== 10-Formyltetrahydrofolic acid ==

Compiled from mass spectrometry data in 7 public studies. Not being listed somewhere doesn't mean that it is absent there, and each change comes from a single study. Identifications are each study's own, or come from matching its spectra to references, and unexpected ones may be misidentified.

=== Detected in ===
- fruit (Eriobotrya japonica): 1 study
- blood serum (Homo sapiens): 1 study
- feces (Mus musculus): 1 study
- MEL cells (Mus musculus): 1 study
- blood plasma (Mus musculus): 1 study
- liver (Rattus norvegicus): 1 study
- feces (microbial community with Mus musculus): 1 study

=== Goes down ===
- 8 Gy irradiation vs not irradiated, both after saline infusion, in stool of mice: 2.7x (n=4)
- 8 days vs 0 days of storage, water control, in fruit of apricot cultivar Chuanzhihong stored at 25 °C: 2.5x (n=3)
- 100 nM folic acid for 1 day vs 2000 nM folic acid, in mouse erythroleukemia (MEL) cells: 4.6x (n=4)
- 100 nM folic acid for 2 days vs 2000 nM folic acid, in mouse erythroleukemia (MEL) cells: 7.4x (n=4)
- 100 nM folic acid for 4 days vs 2000 nM folic acid, in mouse erythroleukemia (MEL) cells: 17x (n=4)
- 100 nM folic acid for 6 days vs 2000 nM folic acid, in mouse erythroleukemia (MEL) cells: 21x (n=3)
- 100 nM folic acid for 8 days vs 2000 nM folic acid, in mouse erythroleukemia (MEL) cells: 32x (n=3)